Title: SEC14 cytosolic factor (SEC14) in Candida albicans

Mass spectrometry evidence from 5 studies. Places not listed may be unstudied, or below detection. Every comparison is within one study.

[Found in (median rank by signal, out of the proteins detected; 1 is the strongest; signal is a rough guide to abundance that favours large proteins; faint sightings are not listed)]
cultured cells	#550 of 3600 (3 studies, 490 to 590)
bone marrow-derived macrophages (Mus musculus with Candida albicans)	#1700 of 9300 (1 study)

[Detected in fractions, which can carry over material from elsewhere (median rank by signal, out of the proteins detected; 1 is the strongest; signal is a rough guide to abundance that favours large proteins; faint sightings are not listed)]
cultured cells, mitochondria	#350 of 2000 (1 study)

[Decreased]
Candida albicans SC5314 cells; Spider medium vs YNB minimal medium: 2.2x (n=4)